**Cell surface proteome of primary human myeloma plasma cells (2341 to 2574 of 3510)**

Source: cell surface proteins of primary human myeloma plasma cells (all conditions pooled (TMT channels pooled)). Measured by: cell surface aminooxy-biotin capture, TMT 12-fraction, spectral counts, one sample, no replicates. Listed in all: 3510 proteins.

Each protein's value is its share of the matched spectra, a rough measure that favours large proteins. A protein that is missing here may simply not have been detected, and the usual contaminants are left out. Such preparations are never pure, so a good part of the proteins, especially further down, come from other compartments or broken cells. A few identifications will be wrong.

ATP-binding cassette sub-family D member 3 (ABCD3): 94 ppm; CD2-associated protein (CD2AP): 94 ppm; Protein PRRC2C (PRRC2C): 94 ppm; C2 domain-containing protein 2 (C2CD2): 94 ppm; Inner nuclear membrane protein Man1 (LEMD3): 94 ppm; AP-3 complex subunit mu-1 (AP3M1): 94 ppm; Developmentally-regulated GTP-binding protein 1 (DRG1): 94 ppm; RNA transcription, translation and transport factor protein (RTRAF): 94 ppm; Bifunctional UDP-N-acetylglucosamine 2-epimerase/N-acetylmannosamine kinase (GNE): 94 ppm; Probable bifunctional dTTP/UTP pyrophosphatase/methyltransferase protein (ASMTL): 94 ppm; Sciellin (SCEL): 94 ppm; E3 ubiquitin-protein ligase CHIP (STUB1): 94 ppm; Toll-like receptor 3 (TLR3): 94 ppm; FACT complex subunit SPT16 (SUPT16H): 94 ppm; Ceroid-lipofuscinosis neuronal protein 5 (CLN5): 94 ppm; Coiled-coil domain-containing protein 69 (CCDC69): 94 ppm; Alpha-2-macroglobulin-like protein 1 (A2ML1): 94 ppm; GTP-binding protein 1 (GTPBP1): 94 ppm; Galectin-8 (LGALS8): 94 ppm.
F-BAR domain only protein 1 (FCHO1): 94 ppm; Membrane-associated progesterone receptor component 2 (PGRMC2): 94 ppm; Dihydroxyacetone phosphate acyltransferase (GNPAT): 94 ppm; Monocarboxylate transporter 4 (SLC16A3): 94 ppm; Aflatoxin B1 aldehyde reductase member 2 (AKR7A2): 94 ppm; D-glucuronyl C5-epimerase (GLCE): 94 ppm; Glutathione S-transferase LANCL1 (LANCL1): 94 ppm; Nardilysin (NRDC): 94 ppm; SWI/SNF-related matrix-associated actin-dependent regulator of chromatin subfamily A member 5 (SMARCA5): 94 ppm; Clustered mitochondria protein homolog (CLUH): 94 ppm; Ubiquinone biosynthesis protein COQ9, mitochondrial (COQ9): 94 ppm; Transforming acidic coiled-coil-containing protein 1 (TACC1): 94 ppm; Enoyl-CoA delta isomerase 2 (ECI2): 94 ppm; Serpin B7 (SERPINB7): 94 ppm; Serine/threonine-protein kinase 16 (STK16): 94 ppm; Importin-13 (IPO13): 94 ppm; Protein Wnt-5b (WNT5B): 94 ppm; Septin-7 (SEPTIN7): 94 ppm; Arf-GAP with SH3 domain, ANK repeat and PH domain-containing protein 1 (ASAP1): 94 ppm.
Ras-related protein Rab-21 (RAB21): 94 ppm; V-type proton ATPase subunit H (ATP6V1H): 94 ppm; Alpha-aminoadipic semialdehyde synthase, mitochondrial (AASS): 94 ppm; Peflin (PEF1): 94 ppm; eIF-2-alpha kinase GCN2 (EIF2AK4): 94 ppm; Transmembrane protein 181 (TMEM181): 94 ppm; Thymocyte nuclear protein 1 (THYN1): 94 ppm; Mitochondrial carrier homolog 1 (MTCH1): 94 ppm; Poly(A) RNA polymerase, mitochondrial (MTPAP): 94 ppm; Omega-amidase NIT2 (NIT2): 94 ppm; Reticulon-4 (RTN4): 94 ppm; Optic atrophy 3 protein (OPA3): 94 ppm; Pecanex-like protein 3 (PCNX3): 94 ppm; Dimethyladenosine transferase 2, mitochondrial (TFB2M): 94 ppm; Transmembrane and coiled-coil domain protein 3 (TMCC3): 94 ppm; Serine/threonine-protein kinase WNK1 (WNK1): 79 ppm; L-2-hydroxyglutarate dehydrogenase, mitochondrial (L2HGDH): 79 ppm; SH3 domain-binding glutamic acid-rich-like protein 3 (SH3BGRL3): 79 ppm; Leucine-rich repeat-containing protein 4C (LRRC4C): 79 ppm.
Xaa-Pro aminopeptidase 1 (XPNPEP1): 79 ppm; Translation initiation factor eIF2B subunit gamma (EIF2B3): 79 ppm; Toll-like receptor 9 (TLR9): 79 ppm; Transmembrane protein 126A (TMEM126A): 79 ppm; Ubiquitin-like modifier-activating enzyme 5 (UBA5): 79 ppm; Coiled-coil domain-containing protein 90B, mitochondrial (CCDC90B): 79 ppm; 182 kDa tankyrase-1-binding protein (TNKS1BP1): 79 ppm; GDP-fucose protein O-fucosyltransferase 2 (POFUT2): 79 ppm; Exocyst complex component 6B (EXOC6B): 79 ppm; ATP-dependent RNA helicase DDX18 (DDX18): 79 ppm; SH3 domain-binding protein 1 (SH3BP1): 79 ppm; Testis-expressed protein 264 (TEX264): 79 ppm; Integral membrane protein 2B (ITM2B): 79 ppm; TRAF3-interacting JNK-activating modulator (TRAF3IP3): 79 ppm; Short transient receptor potential channel 6 (TRPC6): 79 ppm; NSFL1 cofactor p47 (NSFL1C): 79 ppm; Protein NDRG2 (NDRG2): 79 ppm; HERV-H LTR-associating protein 2 (HHLA2): 79 ppm; Long-chain-fatty-acid--CoA ligase 5 (ACSL5): 79 ppm.
Isobutyryl-CoA dehydrogenase, mitochondrial (ACAD8): 79 ppm; Junctional adhesion molecule C (JAM3): 79 ppm; Carboxypeptidase A4 (CPA4): 79 ppm; NADH-cytochrome b5 reductase 1 (CYB5R1): 79 ppm; Septin-9 (SEPTIN9): 79 ppm; Mucosa-associated lymphoid tissue lymphoma translocation protein 1 (MALT1): 79 ppm; Tight junction protein 2 (TJP2): 79 ppm; Mitochondrial dicarboxylate carrier (SLC25A10): 79 ppm; SUMO-activating enzyme subunit 1 (SAE1): 79 ppm; Neurochondrin (NCDN): 79 ppm; Opioid growth factor receptor (OGFR): 79 ppm; SID1 transmembrane family member 1 (SIDT1): 79 ppm; MICOS complex subunit MIC19 (CHCHD3): 79 ppm; BSD domain-containing protein 1 (BSDC1): 79 ppm; Disks large-associated protein 4 (DLGAP4): 79 ppm; Integral membrane protein GPR180 (GPR180): 79 ppm; Potassium voltage-gated channel subfamily A member 2 (KCNA2): 79 ppm; Transmembrane protein 87B (TMEM87B): 79 ppm; Thioredoxin-related transmembrane protein 4 (TMX4): 79 ppm.
5'-3' exoribonuclease 2 (XRN2): 79 ppm; Derlin-1 (DERL1): 79 ppm; Protein ABHD14A (ABHD14A): 79 ppm; Protein orai-3 (ORAI3): 79 ppm; Telomerase RNA component interacting RNase (TRIR): 79 ppm; Ceramide synthase 2 (CERS2): 79 ppm; Serine/threonine-protein kinase MARK2 (MARK2): 79 ppm; Multivesicular body subunit 12A (MVB12A): 79 ppm; N-acetyltaurine hydrolase (PTER): 79 ppm; KiSS-1 receptor (KISS1R): 79 ppm; Transmembrane protein 40 (TMEM40): 79 ppm; Disks large homolog 5 (DLG5): 79 ppm; Transmembrane protein 104 (TMEM104): 79 ppm; MANSC domain-containing protein 1 (MANSC1): 79 ppm; OCIA domain-containing protein 1 (OCIAD1): 79 ppm; THUMP domain-containing protein 1 (THUMPD1): 79 ppm; Hsp70-binding protein 1 (HSPBP1): 79 ppm; MyoD family inhibitor domain-containing protein (MDFIC): 79 ppm; Complement C4-B (C4B): 79 ppm.
Y+L amino acid transporter 1 (SLC7A7): 79 ppm; Immunoglobulin kappa variable 3-11 (IGKV3-11): 79 ppm; Lipopolysaccharide-binding protein (LBP): 79 ppm; ER lumen protein-retaining receptor 1 (KDELR1): 79 ppm; Transformer-2 protein homolog alpha (TRA2A): 79 ppm; Leucine-rich repeat-containing protein 25 (LRRC25): 79 ppm; Isochorismatase domain-containing protein 1 (ISOC1): 79 ppm; ATP synthase F(0) complex subunit k, mitochondrial (ATP5MK): 79 ppm; Three prime repair exonuclease 2 (TREX2): 79 ppm; Solute carrier family 52, riboflavin transporter, member 2 (SLC52A2): 79 ppm; ATP synthase F(0) complex subunit f, mitochondrial (ATP5MF): 79 ppm; Protein FAM133A (FAM133A): 79 ppm; GH3 domain-containing protein (GHDC): 79 ppm; Sodium/hydrogen exchanger 9 (SLC9A9): 79 ppm; Hematopoietic progenitor cell antigen CD34 (CD34): 79 ppm; Protein NipSnap homolog 1 (NIPSNAP1): 79 ppm; Mitogen-activated protein kinase kinase kinase kinase 4 (MAP4K4): 79 ppm; Putative P2Y purinoceptor 10 (P2RY10): 79 ppm; Actin-related protein 2/3 complex subunit 3 (ARPC3): 79 ppm.
NADH dehydrogenase [ubiquinone] 1 beta subcomplex subunit 5, mitochondrial (NDUFB5): 79 ppm; Monocarboxylate transporter 2 (SLC16A7): 79 ppm; 26S proteasome non-ATPase regulatory subunit 10 (PSMD10): 79 ppm; Apolipoprotein L3 (APOL3): 79 ppm; Pantetheinase (VNN1): 79 ppm; Ras-related protein Ral-A (RALA): 79 ppm; Cytochrome c oxidase subunit 4 isoform 1, mitochondrial (COX4I1): 79 ppm; Platelet glycoprotein Ib beta chain (GP1BB): 79 ppm; N-acetylglucosamine-6-sulfatase (GNS): 79 ppm; CD82 antigen (CD82): 79 ppm; Large ribosomal subunit protein uL6 (RPL9): 79 ppm; Reticulophagy regulator 3 (RETREG3): 79 ppm; Vasoactive intestinal polypeptide receptor 2 (VIPR2): 79 ppm; Large ribosomal subunit protein eL34 (RPL34): 79 ppm; Pro-neuregulin-3, membrane-bound isoform (NRG3): 79 ppm; Gasdermin-D (GSDMD): 79 ppm; RNA-binding protein EWS (EWSR1): 79 ppm; Large ribosomal subunit protein eL18 (RPL18): 79 ppm; Secernin-1 (SCRN1): 79 ppm.
Methylglutaconyl-CoA hydratase, mitochondrial (AUH): 79 ppm; Tumor necrosis factor receptor type 1-associated DEATH domain protein (TRADD): 79 ppm; Serine/threonine-protein phosphatase 2A 56 kDa regulatory subunit epsilon isoform (PPP2R5E): 79 ppm; Immunoglobulin superfamily member 11 (IGSF11): 79 ppm; Seizure 6-like protein 2 (SEZ6L2): 79 ppm; Immunoglobulin superfamily containing leucine-rich repeat protein 2 (ISLR2): 79 ppm; Heme A synthase COX15 (COX15): 79 ppm; Eukaryotic translation initiation factor 2A (EIF2A): 79 ppm; Interleukin-21 receptor (IL21R): 79 ppm; Protein HTATIP2 (HTATIP2): 79 ppm; Transcription elongation factor A protein 1 (TCEA1): 79 ppm; Flap endonuclease 1 (FEN1): 79 ppm; Phosphoglucomutase-1 (PGM1): 79 ppm; Insulin receptor substrate 1 (IRS1): 79 ppm; Sepiapterin reductase (SPR): 79 ppm; Neural cell adhesion molecule L1 (L1CAM): 79 ppm; Serum paraoxonase/arylesterase 1 (PON1): 79 ppm; Low molecular weight phosphotyrosine protein phosphatase (ACP1): 79 ppm; Glycine dehydrogenase (decarboxylating), mitochondrial (GLDC): 79 ppm.
NADPH:adrenodoxin oxidoreductase, mitochondrial (FDXR): 79 ppm; Tyrosine-protein kinase ABL2 (ABL2): 79 ppm; SH2/SH3 adapter protein NCK1 (NCK1): 79 ppm; B-lymphocyte antigen CD19 (CD19): 79 ppm; Lysosomal protective protein (CTSA): 79 ppm; Cytochrome c oxidase subunit 5B, mitochondrial (COX5B): 79 ppm; Golgi pH regulator B (GPR89B): 79 ppm; Polyunsaturated fatty acid 5-lipoxygenase (ALOX5): 79 ppm; Alpha-galactosidase A (GLA): 79 ppm; High affinity nerve growth factor receptor (NTRK1): 79 ppm; Protein kinase C iota type (PRKCI): 79 ppm; Lysosomal Pro-X carboxypeptidase (PRCP): 79 ppm; Large ribosomal subunit protein uL24 (RPL26): 79 ppm; Arf-GAP domain and FG repeat-containing protein 1 (AGFG1): 79 ppm; Proteasome subunit alpha type-6 (PSMA6): 79 ppm; Actin-related protein 2/3 complex subunit 4 (ARPC4): 79 ppm; Protein SEC13 homolog (SEC13): 79 ppm; Adenosine kinase (ADK): 79 ppm; Succinate--CoA ligase [ADP/GDP-forming] subunit alpha, mitochondrial (SUCLG1): 79 ppm.
Methionine aminopeptidase 1 (METAP1): 79 ppm; Biliverdin reductase A (BLVRA): 79 ppm; Nuclear pore complex protein Nup98-Nup96 (NUP98): 79 ppm; Importin subunit alpha-5 (KPNA1): 79 ppm; Melanoma-associated antigen 4 (MAGEA4): 79 ppm; Protein numb homolog (NUMB): 79 ppm; Choline-phosphate cytidylyltransferase A (PCYT1A): 79 ppm; Nestin (NES): 79 ppm; Glutamate--cysteine ligase catalytic subunit (GCLC): 79 ppm; NADP-dependent malic enzyme (ME1): 79 ppm; Large proline-rich protein BAG6 (BAG6): 79 ppm; Dual specificity mitogen-activated protein kinase kinase 4 (MAP2K4): 79 ppm; Ran-specific GTPase-activating protein (RANBP1): 79 ppm; Thymidine kinase, cytosolic (TK1): 79 ppm; Collagen alpha-1(I) chain (COL1A1): 79 ppm; Transforming growth factor beta-1 proprotein (TGFB1): 79 ppm; Serpin B13 (SERPINB13): 79 ppm; Retinaldehyde dehydrogenase 3 (ALDH1A3): 79 ppm; Serine/threonine-protein phosphatase 2A 56 kDa regulatory subunit gamma isoform (PPP2R5C): 79 ppm.
Carboxyl-terminal PDZ ligand of neuronal nitric oxide synthase protein (NOS1AP): 79 ppm; Platelet-derived growth factor receptor beta (PDGFRB): 79 ppm; Pleckstrin homology domain-containing family H member 3 (PLEKHH3): 79 ppm; Formin-like protein 3 (FMNL3): 79 ppm; Septin-8 (SEPTIN8): 79 ppm; Protein mono-ADP-ribosyltransferase PARP12 (PARP12): 79 ppm; Phosphoserine aminotransferase (PSAT1): 79 ppm; GTPase NRas (NRAS): 79 ppm; TRPM8 channel-associated factor 2 (TCAF2): 79 ppm; Cyclin-G-associated kinase (GAK): 79 ppm; Sialic acid-binding Ig-like lectin 5 (SIGLEC5): 79 ppm; mRNA cap guanine-N(7) methyltransferase (RNMT): 79 ppm; GPI-anchor transamidase component GPAA1 (GPAA1): 79 ppm; Mitotic checkpoint protein BUB3 (BUB3): 79 ppm; Phosphoribosyl pyrophosphate synthase-associated protein 2 (PRPSAP2): 79 ppm; Multifunctional procollagen lysine hydroxylase and glycosyltransferase LH3 (PLOD3): 79 ppm; Bifunctional 3'-phosphoadenosine 5'-phosphosulfate synthase 2 (PAPSS2): 79 ppm; Disco-interacting protein 2 homolog A (DIP2A): 79 ppm; 14-3-3 protein eta (YWHAH): 79 ppm.
Low-density lipoprotein receptor-related protein 5 (LRP5): 79 ppm; Argininosuccinate synthase (ASS1): 79 ppm; Complement C1r subcomponent (C1R): 79 ppm; Echinoderm microtubule-associated protein-like 2 (EML2): 79 ppm; Calsyntenin-1 (CLSTN1): 79 ppm; Erlin-2 (ERLIN2): 79 ppm.